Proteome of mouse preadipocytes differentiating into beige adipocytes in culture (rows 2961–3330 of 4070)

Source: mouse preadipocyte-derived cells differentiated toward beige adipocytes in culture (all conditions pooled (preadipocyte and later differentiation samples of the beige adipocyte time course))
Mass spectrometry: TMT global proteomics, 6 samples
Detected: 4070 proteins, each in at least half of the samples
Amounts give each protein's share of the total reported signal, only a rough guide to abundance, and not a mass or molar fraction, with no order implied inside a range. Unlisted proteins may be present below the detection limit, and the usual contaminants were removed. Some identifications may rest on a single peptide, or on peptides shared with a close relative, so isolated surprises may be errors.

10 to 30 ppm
Gene	Accession	Description
1700052K11Rik	Q4FZJ5	Uncharacterized protein
2410004B18Rik	A0A087WQ28	RIKEN cDNA 2410004B18 gene
Acot13	Q9CQR4	Acyl-coenzyme A thioesterase 13
Actr1a	P61164	Alpha-centractin
Adamts1	P97857	A disintegrin and metalloproteinase with thrombospondin motifs 1
Adss1	P28650	Adenylosuccinate synthetase isozyme 1
Aga	Q64191	N(4)-(beta-N-acetylglucosaminyl)-L-asparaginase
Aifm2	Q8BUE4	Ferroptosis suppressor protein 1
Akap12	Q9WTQ5	A-kinase anchor protein 12
Aldh18a1	Q9Z110	Delta-1-pyrroline-5-carboxylate synthase
Aldh1l1	Q8R0Y6	Cytosolic 10-formyltetrahydrofolate dehydrogenase
Angptl2	Q9R045	Angiopoietin-related protein 2
Arhgef37	A1IGU4	Rho guanine nucleotide exchange factor 37
Arvcf	P98203	Splicing regulator ARVCF
Atp5mj	P56379	ATP synthase F(0) complex subunit j, mitochondrial
Atp6v0d1	P51863	V-type proton ATPase subunit d 1
Bicd2	Q921C5	Protein bicaudal D homolog 2
Bst2	Q8R2Q8	Bone marrow stromal antigen 2
Cand1	Q6ZQ38	Cullin-associated NEDD8-dissociated protein 1
Casd1	Q7TN73	N-acetylneuraminate (7)9-O-acetyltransferase
Cblb	Q3TTA7	E3 ubiquitin-protein ligase CBL-B
Cc2d1a	Q8K1A6	Coiled-coil and C2 domain-containing protein 1A
Ccdc126	Q8BIS8	Coiled-coil domain-containing protein 126
Ccdc85c	E9Q6B2	Coiled-coil domain-containing protein 85C
Cdk5rap2	Q8K389	CDK5 regulatory subunit-associated protein 2
Cebpg	P53568	CCAAT/enhancer-binding protein gamma
Cep170b	Q80U49	Centrosomal protein of 170 kDa protein B
Chrac1	Q9JKP8	Chromatin accessibility complex protein 1
Chtf18	Q8BIW9	Chromosome transmission fidelity protein 18 homolog
Clk4	O35493	Dual specificity protein kinase CLK4
Commd6	Q3V4B5	COMM domain-containing protein 6
Cry1	P97784	Cryptochrome-1
Cwf19l2	Q8BG79	CWF19-like protein 2
Dap3	Q9ER88	Small ribosomal subunit protein mS29
Dcaf10	A2AKB9	DDB1- and CUL4-associated factor 10
Ddx50	Q99MJ9	ATP-dependent RNA helicase DDX50
Dhx36	Q8VHK9	ATP-dependent DNA/RNA helicase DHX36
Dnajb14	Q149L6	DnaJ homolog subfamily B member 14
Dnajc11	Q5U458	DnaJ homolog subfamily C member 11
Dnajc17	Q91WT4	DnaJ homolog subfamily C member 17
Dnajc21	E9Q8D0	DnaJ homolog subfamily C member 21
Dvl3	Q61062	Segment polarity protein dishevelled homolog DVL-3
Eefsec	Q9JHW4	Selenocysteine-specific elongation factor
Eif3e	P60229	Eukaryotic translation initiation factor 3 subunit E
Eif3k	Q9DBZ5	Eukaryotic translation initiation factor 3 subunit K
Epn1	Q80VP1	Epsin-1
Fnip1	Q68FD7	Folliculin-interacting protein 1
Fyn	P39688	Tyrosine-protein kinase Fyn
Gapdhrt	S4R1W1	Glyceraldehyde-3-phosphate dehydrogenase
Gemin7	Q9CWY4	Gem-associated protein 7
Glrx3	Q9CQM9	Glutaredoxin-3
Gmeb2	P58929	Glucocorticoid modulatory element-binding protein 2
Gpc1	Q9QZF2	Glypican-1
Gtpbp4	Q99ME9	GTP-binding protein 4
H1f10	Q80ZM5	H1 histone family, member X
Hdhd5	Q91WM2	Haloacid dehalogenase-like hydrolase domain-containing 5
Hspa14	Q99M31	Heat shock 70 kDa protein 14
Hspe1-rs1	Q9JI95	10 kDa heat shock protein, mitochondrial
Igtp	Q9DCE9	Immunity-related GTPase family M protein 3
Ints12	Q9D168	Integrator complex subunit 12
Ipo9	Q91YE6	Importin-9
Itga7	Q61738	Integrin alpha-7
Kctd3	Q8BFX3	BTB/POZ domain-containing protein KCTD3
Kif2c	Q922S8	Kinesin-like protein KIF2C
Lzic	Q8K3C3	Protein LZIC
Mak16	Q8BGS0	Protein MAK16 homolog
Map4k2	Q61161	Mitogen-activated protein kinase kinase kinase kinase 2
Mapk1	P63085	Mitogen-activated protein kinase 1
Mars1	Q68FL6	Methionine--tRNA ligase, cytoplasmic
Med31	Q9CXU1	Mediator of RNA polymerase II transcription subunit 31
Mrpl21	Q9D1N9	Large ribosomal subunit protein bL21m
Mrps5	Q99N87	Small ribosomal subunit protein uS5m
Mta3	Q924K8	Metastasis-associated protein MTA3
Mterf2	Q8BKY8	Transcription termination factor 2, mitochondrial
Myl12b	Q3THE2	Myosin regulatory light chain 12B
Myo1d	Q5SYD0	Unconventional myosin-Id
N4bp2	A0A0J9YUP5	NEDD4-binding protein 2-like 2
Ndufa13	Q9ERS2	NADH dehydrogenase [ubiquinone] 1 alpha subcomplex subunit 13
Nkiras2	Q9CR56	NF-kappa-B inhibitor-interacting Ras-like protein 2
Nob1	Q8BW10	RNA-binding protein NOB1
Nptn	P97300	Neuroplastin
Nt5dc2	A0A2I3BQR1	5'-nucleotidase domain containing 2
Nudcd3	Q8R1N4	NudC domain-containing protein 3
Nup160	Q9Z0W3	Nuclear pore complex protein Nup160
Ola1	Q9CZ30	Obg-like ATPase 1
Oplah	Q8K010	5-oxoprolinase
Pacs2	Q3V3Q7	Phosphofurin acidic cluster sorting protein 2
Palmd	Q9JHU2	Palmdelphin
Pard3b	Q3URJ9	Uncharacterized protein
Pcbd2	Q9CZL5	Pterin-4-alpha-carbinolamine dehydratase 2
Pex26	Q8BGI5	Peroxisome assembly protein 26
Pgam5	Q8BX10	Serine/threonine-protein phosphatase PGAM5, mitochondrial
Pih1d1	Q9CQJ2	PIH1 domain-containing protein 1
Pikfyve	Q9Z1T6	1-phosphatidylinositol 3-phosphate 5-kinase
Pkn2	Q8BWW9	Serine/threonine-protein kinase N2
Plekha5	A0A0N4SUU0	Pleckstrin homology domain containing, family A member 5
Polr2a	P08775	DNA-directed RNA polymerase II subunit RPB1
Pphln1	Q8K2H1	Periphilin-1
Ppip5k1	A2ARP1	Inositol hexakisphosphate and diphosphoinositol-pentakisphosphate kinase 1
Ppp1r13b	Q62415	Apoptosis-stimulating of p53 protein 1
Ppp4r1	Q8K2V1	Serine/threonine-protein phosphatase 4 regulatory subunit 1
Ppp5c	Q60676	Serine/threonine-protein phosphatase 5
Ptcd1	Q8C2E4	Pentatricopeptide repeat-containing protein 1, mitochondrial
Ptrh1	Q8BW00	Probable peptidyl-tRNA hydrolase
Q9CWB7	Q9CWB7	Glutaredoxin-like protein C5orf63 homolog
Rabggtb	P53612	Geranylgeranyl transferase type-2 subunit beta
Rai14	Q9EP71	Ankycorbin
Reep3	Q99KK1	Receptor expression-enhancing protein 3
Relb	Q04863	Transcription factor RelB
Rexo1	Q7TT28	RNA exonuclease 1 homolog
Rigi	Q6Q899	Antiviral innate immune response receptor RIG-I
Rps7	P62082	Small ribosomal subunit protein eS7
Sbf1	Q6ZPE2	Myotubularin-related protein 5
Sbno1	Q689Z5	Protein strawberry notch homolog 1
Sdcbp	O08992	Syntenin-1
Serp1	Q9Z1W5	Stress-associated endoplasmic reticulum protein 1
Sesn1	E9PXR3	Sestrin 1
Slc27a4	Q91VE0	Long-chain fatty acid transport protein 4
Slc4a2	A0A0R4J101	Anion exchange protein
Smap1	Q91VZ6	Stromal membrane-associated protein 1
Smarca2	Q6DIC0	SWI/SNF-related matrix-associated actin-dependent regulator of chromatin subfamily A member 2
Smyd3	Q9CWR2	Histone-lysine N-methyltransferase SMYD3
Smyd5	Q3TYX3	Protein-lysine N-trimethyltransferase SMYD5
Spart	Q8R1X6	Spartin
Spast	Q9QYY8	Spastin
Ssh2	Q5SW75	Protein phosphatase Slingshot homolog 2
Stambpl1	Q76N33	AMSH-like protease
Tada3	Q8R0L9	Transcriptional adapter 3
Taok1	Q5F2E8	Serine/threonine-protein kinase TAO1
Trappc3	O55013	Trafficking protein particle complex subunit 3
Trmt2a	Q8BNV1	tRNA (uracil-5-)-methyltransferase homolog A
Tsc2	Q61037	Tuberin
Tsc22d4	Q9EQN3	TSC22 domain family protein 4
Tsg101	Q61187	Tumor susceptibility gene 101 protein
Ttc4	Q8R3H9	Tetratricopeptide repeat protein 4
Tyw1	Q8BJM7	S-adenosyl-L-methionine-dependent tRNA 4-demethylwyosine synthase TYW1
Ubp1	Q811S7	Upstream-binding protein 1
Upf2	A2AT37	Regulator of nonsense transcripts 2
Utf1	Q6J1H4	Undifferentiated embryonic cell transcription factor 1
Vrk3	Q8K3G5	Serine/threonine-protein kinase VRK3
Wdr47	Q8CGF6	WD repeat-containing protein 47
Zbtb7b	Q64321	Zinc finger and BTB domain-containing protein 7B
Znf219	Q6IQX8	Zinc finger protein 219
Zpr1	Q62384	Zinc finger protein ZPR1

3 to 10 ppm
Symbol	Accession	Protein name
2610005M20Rik	Q9CT35	Uncharacterized protein
Abhd10	Q6PE15	Palmitoyl-protein thioesterase ABHD10, mitochondrial
Acad12	D3Z7X0	Acyl-Coenzyme A dehydrogenase family, member 12
Actr5	A0A0A0MQ89	Actin-related protein 5
Adgre5	Q9Z0M6	Adhesion G protein-coupled receptor E5
Akr1c14	Q91WT7	3-alpha-hydroxysteroid dehydrogenase type 1
Amer1	Q7TS75	APC membrane recruitment protein 1
Amot	Q8VHG2	Angiomotin
Ankrd54	Q91WK7	Ankyrin repeat domain-containing protein 54
Anxa11	P97384	Annexin A11
Apbb1	Q9QXJ1	Amyloid beta precursor protein binding family B member 1
Apod	P51910	Apolipoprotein D
Apoo	Q9DCZ4	MICOS complex subunit Mic26
Arhgap10	Q6Y5D8	Rho GTPase-activating protein 10
Arhgap29	Q8CGF1	Rho GTPase-activating protein 29
Arnt	P53762	Aryl hydrocarbon receptor nuclear translocator
Arpc1b	Q9WV32	Actin-related protein 2/3 complex subunit 1B
Asdurf	A0A494BB10	Asnsd1 upstream reading frame
Atf6	F6VAN0	Cyclic AMP-dependent transcription factor ATF-6 alpha
Atg3	Q9CPX6	Ubiquitin-like-conjugating enzyme ATG3
Atg9a	Q68FE2	Autophagy-related protein 9A
Aurka	P97477	Aurora kinase A
Babam2	Q8K3W0	BRISC and BRCA1-A complex member 2
Bax	Q07813	Apoptosis regulator BAX
Bin1	O08539	Myc box-dependent-interacting protein 1
Bin3	Q9JI08	Bridging integrator 3
Bloc1s4	Q8VED2	Biogenesis of lysosome-related organelles complex 1 subunit 4
Blvra	Q9CY64	Biliverdin reductase A
Bola3	Q8CEI1	BolA-like protein 3
Borcs6	Q9D6W8	BLOC-1-related complex subunit 6
Brix1	Q9DCA5	Ribosome biogenesis protein BRX1 homolog
Brk1	Q91VR8	Protein BRICK1
Bsdc1	Q80Y55	BSD domain-containing protein 1
Cactin	Q9CS00	Splicing factor Cactin
Carmil1	Q6EDY6	F-actin-uncapping protein LRRC16A
Carnmt1	Q80UY1	Carnosine N-methyltransferase
Cdc42ep4	Q9JM96	Cdc42 effector protein 4
Cdca5	Q9CPY3	Sororin
Cdca7l	Q922M5	Cell division cycle-associated 7-like protein
Cdk5rap1	Q8BTW8	Mitochondrial tRNA methylthiotransferase CDK5RAP1
Cdo1	P60334	Cysteine dioxygenase type 1
Cenpa	O35216	Histone H3-like centromeric protein A
Cenpe	Q6RT24	Centromere-associated protein E
Ckb	Q04447	Creatine kinase B-type
Cnot4	Q8BT14	CCR4-NOT transcription complex subunit 4
Cop1	Q9R1A8	E3 ubiquitin-protein ligase COP1
Copg1	Q9QZE5	Coatomer subunit gamma-1
Coq8a	Q60936	Atypical kinase COQ8A, mitochondrial
Cox14	Q8BH51	Cytochrome c oxidase assembly protein COX14
Cox7a2l	Q61387	Cytochrome c oxidase subunit 7A2-like, mitochondrial
Ctnnb1	Q02248	Catenin beta-1
Ctps2	P70303	CTP synthase 2
Dcp1a	Q91YD3	mRNA-decapping enzyme 1A
Dgat1	Q9Z2A7	Diacylglycerol O-acyltransferase 1
Dip2b	Q3UH60	Disco-interacting protein 2 homolog B
Dkc1	Q9ESX5	H/ACA ribonucleoprotein complex subunit DKC1
Dlg1	Q811D0	Disks large homolog 1
Dnajc7	Q9QYI3	DnaJ homolog subfamily C member 7
Dnpep	Q9Z2W0	Aspartyl aminopeptidase
Eif2ak4	Q9QZ05	eIF-2-alpha kinase GCN2
Elac2	Q80Y81	Zinc phosphodiesterase ELAC protein 2
Elmod2	Q8BGF6	ELMO domain-containing protein 2
Emc3	Q99KI3	ER membrane protein complex subunit 3
Eny2	A0A2I3BQB4	ENY2 transcription and export complex 2 subunit
Epb41l3	Q9WV92	Band 4.1-like protein 3
Ephx1	Q9D379	Epoxide hydrolase 1
Exd2	Q8VEG4	Exonuclease 3'-5' domain-containing protein 2
Exosc8	Q9D753	Exosome complex component RRP43
F11r	O88792	Junctional adhesion molecule A
Fam219b	Q14DQ1	Protein FAM219B
Fkbp14	P59024	Peptidyl-prolyl cis-trans isomerase FKBP14
Frmd6	Q8C0V9	FERM domain-containing protein 6
Ftsj1	Q8CBC7	tRNA (cytidine(32)/guanosine(34)-2'-O)-methyltransferase
Fyttd1	Q91Z49	UAP56-interacting factor
Gadd45gip1	Q9CR59	Large ribosomal subunit protein mL64
Gak	Q99KY4	Cyclin-G-associated kinase
Galnt4	O08832	Polypeptide N-acetylgalactosaminyltransferase 4
Gas2l1	Q8JZP9	GAS2-like protein 1
Gas2l3	Q3UWW6	GAS2-like protein 3
Gigyf1	Q99MR1	GRB10-interacting GYF protein 1
Gm9837	Q8C607	Uncharacterized protein
Golga1	Q9CW79	Golgin subfamily A member 1
Gpc4	P51655	Glypican-4
Grb10	Q60760	Growth factor receptor-bound protein 10
Grsf1	Q8C5Q4	G-rich sequence factor 1
Gse1	Q3U3C9	Genetic suppressor element 1
Gzme	P08884	Granzyme E
Hexa	P29416	Beta-hexosaminidase subunit alpha
Hint3	Q9CPS6	Adenosine 5'-monophosphoramidase HINT3
Hira	Q61666	Protein HIRA
Hmox2	O70252	Heme oxygenase 2
Hsp90aa1	P07901	Heat shock protein HSP 90-alpha
Ikbkb	O88351	Inhibitor of nuclear factor kappa-B kinase subunit beta
Itpk1	Q8BYN3	Inositol-tetrakisphosphate 1-kinase
Jun	P05627	Transcription factor Jun
Kars1	Q99MN1	Lysine--tRNA ligase
Kct2	Q8K201	Keratinocyte-associated transmembrane protein 2
Kctd10	Q922M3	BTB/POZ domain-containing adapter for CUL3-mediated RhoA degradation protein 3
Kctd9	Q80UN1	BTB/POZ domain-containing protein KCTD9
Khdc4	Q3TCX3	KH homology domain-containing protein 4
Kif18b	Q6PFD6	Kinesin-like protein KIF18B
Kif1c	O35071	Kinesin-like protein KIF1C
Kin	Q8K339	DNA/RNA-binding protein KIN17
Krcc1	Q99JT5	Lysine-rich coiled-coil protein 1
Leo1	Q5XJE5	RNA polymerase-associated protein LEO1
Lsm5	P62322	U6 snRNA-associated Sm-like protein LSm5
Maco1	Q7TQE6	Macoilin
Mcu	Q3UMR5	Calcium uniporter protein, mitochondrial
Me2	Q99KE1	NAD-dependent malic enzyme, mitochondrial
Med13	Q5SWW4	Mediator of RNA polymerase II transcription subunit 13
Mib1	Q80SY4	E3 ubiquitin-protein ligase MIB1
Micos13	Q8R404	MICOS complex subunit MIC13
Mkrn1	Q9QXP6	E3 ubiquitin-protein ligase makorin-1
Mrgbp	Q9DAT2	MRG/MORF4L-binding protein
Mrpl37	Q921S7	Large ribosomal subunit protein mL37
Mrpl42	Q9CPV3	Large ribosomal subunit protein mL42
Mrpl44	Q9CY73	Large ribosomal subunit protein mL44
Mrtfa	Q8K4J6	Myocardin-related transcription factor A
Myl6	Q60605	Myosin light polypeptide 6
Myof	Q69ZN7	Myoferlin
Ncald	Q91X97	Neurocalcin-delta
Ndufb8	Q9D6J5	NADH dehydrogenase [ubiquinone] 1 beta subcomplex subunit 8, mitochondrial
Nek6	Q9ES70	Serine/threonine-protein kinase Nek6
Nf2	P46662	Merlin
Nhsl3	A2A7S8	NHS-like protein 3
Nol6	Q3TB71	Nucleolar protein 6
Nol7	Q9D7Z3	U3 small nucleolar RNA-associated protein NOL7
Nsrp1	Q5NCR9	Nuclear speckle splicing regulatory protein 1
Nubp2	Q9R061	Cytosolic Fe-S cluster assembly factor NUBP2
Nudcd1	Q6PIP5	NudC domain-containing protein 1
Nup205	A0A0J9YUD5	Nucleoporin 205
Nup42	Q8CIC2	Nucleoporin NUP42
Osbpl3	Q9DBS9	Oxysterol-binding protein-related protein 3
Oscp1	Q8BHW2	Protein OSCP1
Paqr9	Q6TCG2	Membrane progesterone receptor epsilon
Parp9	Q8CAS9	Protein mono-ADP-ribosyltransferase PARP9
Pbxip1	Q3TVI8	Pre-B-cell leukemia transcription factor-interacting protein 1
Pdzd2	E9Q1M1	PDZ domain-containing protein 2
Pdzrn3	Q69ZS0	E3 ubiquitin-protein ligase PDZRN3
Per1	O35973	Period circadian protein homolog 1
Pgrmc2	Q80UU9	Membrane-associated progesterone receptor component 2
Phc2	Q9QWH1	Polyhomeotic-like protein 2
Polb	Q8K409	DNA polymerase beta
Pold1	P52431	DNA polymerase delta catalytic subunit
Pon2	Q62086	Serum paraoxonase/arylesterase 2
Pop1	Q9D4G5	Processing of precursor 1, ribonuclease P/MRP family, (S. cerevisiae)
Ppp1cb	P62141	Serine/threonine-protein phosphatase PP1-beta catalytic subunit
Prr5	Q812A5	Proline-rich protein 5
Psmg4	P0C7N9	Proteasome assembly chaperone 4
Psrc1	Q9D0P7	Proline/serine-rich coiled-coil protein 1
Ptges2	Q8BWM0	Prostaglandin E synthase 2
Ptprg	Q05909	Receptor-type tyrosine-protein phosphatase gamma
Ptrh2	Q8R2Y8	Peptidyl-tRNA hydrolase 2, mitochondrial
Pttg1ip	Q8R143	Pituitary tumor-transforming gene 1 protein-interacting protein
Q3TEI4	Q3TEI4	Uncharacterized protein C15orf39 homolog
Rab9a	Q9R0M6	Ras-related protein Rab-9A
Ralgapa2	A3KGS3	Ral GTPase-activating protein subunit alpha-2
Ranbp9	P69566	Ran-binding protein 9
Rap1a	P62835	Ras-related protein Rap-1A
Rap2b	P61226	Ras-related protein Rap-2b
Rapgef6	A0A5F8MPT3	Rap guanine nucleotide exchange factor (GEF) 6
Rcc2	Q8BK67	Protein RCC2
Rela	Q04207	Transcription factor p65
Rexo4	Q6PAQ4	RNA exonuclease 4
Rhod	P97348	Rho-related GTP-binding protein RhoD
Rnf6	Q9DBU5	E3 ubiquitin-protein ligase RNF6
Rnmt	Q9D0L8	mRNA cap guanine-N(7) methyltransferase
Rpl22l1	Q9D7S7	Ribosomal protein eL22-like 1
Rps17	P63276	Small ribosomal subunit protein eS17
Rrp8	Q9DB85	Ribosomal RNA-processing protein 8
RTRAF	Q9CQE8	RNA transcription, translation and transport factor protein
Rufy1	Q8BIJ7	RUN and FYVE domain-containing protein 1
Sacm1l	Q9EP69	Phosphatidylinositol-3-phosphatase SAC1
Samd9l	Q69Z37	Sterile alpha motif domain-containing protein 9-like
Scnm1	Q8K136	Sodium channel modifier 1
Sco2	Q8VCL2	Protein SCO2 homolog, mitochondrial
Scyl1	Q9EQC5	N-terminal kinase-like protein
Sec61a1	P61620	Protein transport protein Sec61 subunit alpha isoform 1
Sel1l3	Q80TS8	Protein sel-1 homolog 3
Senp3	Q9EP97	Sentrin-specific protease 3
Sh3bp2	Q06649	SH3 domain-binding protein 2
Sipa1l3	G3X9J0	Signal-induced proliferation-associated 1-like protein 3
Slc41a3	Q921R8	Solute carrier family 41 member 3
Snapin	Q9Z266	SNARE-associated protein Snapin
Srp14	P16254	Signal recognition particle 14 kDa protein
Stat2	Q9WVL2	Signal transducer and activator of transcription 2
Sting1	Q3TBT3	Stimulator of interferon genes protein
Sycp1	Q62209	Synaptonemal complex protein 1
Tanc2	A2A690	Protein TANC2
Tbc1d13	Q8R3D1	TBC1 domain family member 13
Tbl1x	Q9QXE7	F-box-like/WD repeat-containing protein TBL1X
Terf1	P70371	Telomeric repeat-binding factor 1
Tgs1	Q923W1	Trimethylguanosine synthase
Them6	Q80ZW2	Protein THEM6
Thoc6	Q5U4D9	THO complex subunit 6 homolog
Tm9sf4	Q8BH24	Transmembrane 9 superfamily member 4
Tmcc3	Q8R310	Transmembrane and coiled-coil domain protein 3
Tmem214	Q8BM55	Transmembrane protein 214
Tmem67	Q8BR76	Meckelin
Tmub1	Q9JMG3	Transmembrane and ubiquitin-like domain-containing protein 1
Tnk2	O54967	Activated CDC42 kinase 1
Tns3	Q5SSZ5	Tensin-3
Tomm40	Q9QYA2	Mitochondrial import receptor subunit TOM40 homolog
Tpd52l2	Q9CYZ2	Tumor protein D54
Trmu	Q9DAT5	Mitochondrial tRNA-specific 2-thiouridylase 1
Trnt1	Q8K1J6	CCA tRNA nucleotidyltransferase 1, mitochondrial
Tspyl1	O88852	Testis-specific Y-encoded-like protein 1
Txndc9	Q9CQ79	Thioredoxin domain-containing protein 9
Txnrd3	Q99MD6	Thioredoxin reductase 3
Unc93b1	Q8VCW4	Protein unc-93 homolog B1
Vegfd	P97946	Vascular endothelial growth factor D
Vmac	Q8BP01	Vimentin-type intermediate filament-associated coiled-coil protein
Vps35l	Q8BWQ6	VPS35 endosomal protein-sorting factor-like
Vps37a	Q8CHS8	Vacuolar protein sorting-associated protein 37A
Vps37b	Q8R0J7	Vacuolar protein sorting-associated protein 37B
Vps50	Q8CI71	Syndetin
Vwa8	Q8CC88	von Willebrand factor A domain-containing protein 8
Wasf1	Q8R5H6	Actin-binding protein WASF1
Wdr70	Q3TWF6	WD repeat-containing protein 70
Wipi2	Q80W47	WD repeat domain phosphoinositide-interacting protein 2
Xrcc1	Q60596	DNA repair protein XRCC1
Zc3h12a	Q5D1E7	Endoribonuclease ZC3H12A
Zc3h15	Q3TIV5	Zinc finger CCCH domain-containing protein 15
Zfp217	Q3U0X6	Zinc finger protein 217
Znf652	Q5DU09	Zinc finger protein 652
Zscan21	Q07231	Zinc finger and SCAN domain-containing protein 21